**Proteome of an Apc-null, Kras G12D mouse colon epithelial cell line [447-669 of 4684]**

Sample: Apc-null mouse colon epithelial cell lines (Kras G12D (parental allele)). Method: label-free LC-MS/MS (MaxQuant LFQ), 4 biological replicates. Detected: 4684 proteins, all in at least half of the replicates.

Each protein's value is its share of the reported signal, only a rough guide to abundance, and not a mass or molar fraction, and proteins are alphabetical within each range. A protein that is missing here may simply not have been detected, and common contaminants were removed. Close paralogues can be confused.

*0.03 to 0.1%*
* Abcf2 [Q99LE6]
* Acot9/Acot10 [Q9R0X4]
* Actr2 [P61161]
* Adh5 [P28474]
* Adsl [P54822]
* Afdn [Q9QZQ1]
* Ahsa1 [Q8BK64]
* Aifm1 [Q9Z0X1]
* Aimp1 [P31230]
* Aimp2 [Q8R010]
* Akr1a1 [Q9JII6]
* Akr1b1 [P45376]
* Anln [Q8K298]
* Anp32b [Q9EST5]
* Anxa11 [P97384]
* Ap2b1 [Q9DBG3]
* Api5 [O35841]
* Arpc2 [Q9CVB6]
* Asns [Q61024]
* Atox1 [O08997]
* Atp5pd [Q9DCX2]
* Atp6v1a [P50516]
* Bzw1 [Q9CQC6]
* C1qbp [O35658]
* Cacybp [Q9CXW3]
* Capza1 [P47753]
* Casp3 [P70677]
* Cavin1 [O54724]
* Cbx3 [P23198]
* Cd2ap [Q9JLQ0]
* Cdc42 [P60766]
* Cdv3 [Q4VAA2]
* Chd4 [Q6PDQ2]
* Ckap4 [Q8BMK4]
* Clic4 [Q9QYB1]
* Cndp2 [Q9D1A2]
* Cnn2 [Q08093]
* Copb1 [Q9JIF7]
* Copb2 [O55029]
* Copg1 [Q9QZE5]
* Cox4i1 [P19783]
* Cox5a [P12787]
* Csde1 [Q91W50]
* Ctsd [P18242]
* Cyb5b [Q9CQX2]
* Cyb5r3 [Q9DCN2]
* Dars1 [Q922B2]
* Dctn2 [Q99KJ8]
* Ddx1 [Q91VR5]
* Ddx19a [Q61655]
* Ddx3x/D1Pas1 [Q62167]
* Dkc1 [Q9ESX5]
* Dnaja1 [P63037]
* Dnajc8 [Q6NZB0]
* Dpysl2 [O08553]
* Dsp [E9Q557]
* Ecpas [Q6PDI5]
* Ehd1 [Q9WVK4]
* Eif2a [Q8BJW6]
* Eif3d [O70194]
* Eif3f [Q9DCH4]
* Eif3i [Q9QZD9]
* Eif3j1/Eif3j2 [Q3UGC7]
* Eif3m [Q99JX4]
* Eif4g2 [Q62448]
* Eif5a [P63242]
* Elob [P62869]
* Epb41l2 [O70318]
* Epcam [Q99JW5]
* Epha2 [Q03145]
* Eps8l2 [Q99K30]
* Erh [P84089]
* Etfa [Q99LC5]
* Farsb [Q9WUA2]
* Fbln2 [P37889]
* Fdps [Q920E5]
* Flii [Q9JJ28]
* Fus [P56959]
* G3bp2 [P97379]
* Glud1 [P26443]
* Gnai2 [P08752]
* H3c2 [P84228]
* Hcfc1 [Q61191]
* Hmgb2 [P30681]
* Hnrnpa0 [Q9CX86]
* Hnrnpul2 [Q00PI9]
* Huwe1 [Q7TMY8]
* Ide [Q9JHR7]
* Immt [Q8CAQ8]
* Jpt1 [P97825]
* Jpt2 [Q6PGH2]
* Kif5b [Q61768]
* Lad1 [P57016]
* Lrrfip1 [Q3UZ39]
* Marcks [P26645]
* Mcm2 [P97310]
* Mcm4 [P49717]
* Mcm6 [P97311]
* Mcm7 [Q61881]
* Mif [P34884]
* Mki67 [E9PVX6]
* Mtch2 [Q791V5]
* Myl12b [Q3THE2]
* Nolc1 [E9Q5C9]
* Nono [Q99K48]
* Nop2 [Q922K7]
* Nop58 [Q6DFW4]
* Nploc4 [P60670]
* Npm3 [Q9CPP0]
* Otub1 [Q7TQI3]
* Pak2 [Q8CIN4]
* Pdap1 [Q3UHX2]
* Pdcd11 [Q6NS46]
* Pdlim5 [Q8CI51]
* Plaa [P27612]
* Plin3 [Q9DBG5]
* Ppp1ca [P62137]
* Prkcsh [O08795]
* Psma1 [Q9R1P4]
* Psma2 [P49722]
* Psma4 [Q9R1P0]
* Psmb5 [O55234]
* Psmc3 [O88685]
* Psmc4 [P54775]
* Psmc5 [P62196]
* Psmd12 [Q9D8W5]
* Psmd3 [P14685]
* Psmd5 [Q8BJY1]
* Puf60 [Q3UEB3]
* Rab14 [Q91V41]
* Rab7a [P51150]
* Rad23b [P54728]
* Ranbp2 [Q9ERU9]
* Rbbp4 [Q60972]
* Rbm14 [Q8C2Q3]
* Rnf213 [E9Q555]
* Rpl34 [Q9D1R9]
* Rps21 [Q9CQR2]
* Sars1 [P26638]
* Septin9 [Q80UG5]
* Slk [O54988]
* Smc1a [Q9CU62]
* Smc3 [Q9CW03]
* Smc4 [Q8CG47]
* Snrpd2 [P62317]
* Snrpd3 [P62320]
* Snu13 [Q9D0T1]
* Srsf7 [Q8BL97]
* Stmn1 [P54227]
* Strap [Q9Z1Z2]
* Taldo1 [Q93092]
* Tars1 [Q9D0R2]
* Tmod3 [Q9JHJ0]
* Tnks1bp1 [P58871]
* Tnpo1 [Q8BFY9]
* Tpm1 [P58771]
* Tpp2 [Q64514]
* Trap1 [Q9CQN1]
* Ttll12 [Q3UDE2]
* Tuba4a [P68368]
* Tubb4b [P68372]
* Tufm [Q8BFR5]
* Txnl1 [Q8CDN6]
* U2af2 [P26369]
* Uba2 [Q9Z1F9]
* Uba6 [Q8C7R4]
* Ubap2l [Q80X50]
* Ube2i [P63280]
* Ube2k [P61087]
* Ube2l3 [P68037]
* Ube2n [P61089]
* Ubr4 [A2AN08]
* Umps [P13439]
* Uso1 [Q9Z1Z0]
* Usp5 [P56399]
* Wars1 [P32921]
* Xpnpep1 [Q6P1B1]
* Yars1 [Q91WQ3]
* Ybx3 [Q9JKB3]

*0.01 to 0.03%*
* Acat1 [Q8QZT1]
* Agps [Q8C0I1]
* Atp6v1b2 [P62814]
* Atxn10 [P28658]
* Cars1 [Q9ER72]
* Cdc5l [Q6A068]
* Coro1b [Q9WUM3]
* Dbi [P31786]
* Ddost [O54734]
* Ddx17 [Q501J6]
* Dld [O08749]
* Dnmt1 [P13864]
* Eif5b [Q05D44]
* FAM120A [Q6A0A9]
* Fubp1 [Q91WJ8]
* H2az2/H2az1 [Q3THW5]
* Ilf2 [Q9CXY6]
* Khdrbs1 [Q60749]
* Lamp1 [P11438]
* Larp1 [Q6ZQ58]
* Mthfd1l [Q3V3R1]
* Myh14 [Q6URW6]
* Naa15 [Q80UM3]
* Nherf1 [P70441]
* Pacsin2 [Q9WVE8]
* Pea15 [Q62048]
* Ppib [P24369]
* Ppl [Q9R269]
* Psap [Q61207]
* Psmb1 [O09061]
* Rac1/Rac3/Rac2 [P63001]
* Raly [Q64012]
* Rcc1 [Q8VE37]
* Rtcb [Q99LF4]
* Sf3a1 [Q8K4Z5]
* Shtn1 [Q8K2Q9]
* Smchd1 [Q6P5D8]
* Snrpd1 [P62315]
* Sorbs2 [Q3UTJ2]
* Srm [Q64674]
* Tomm34 [Q9CYG7]
* Tpd52 [Q62393]
* Ubqln1 [Q8R317]
* Uqcrc2 [Q9DB77]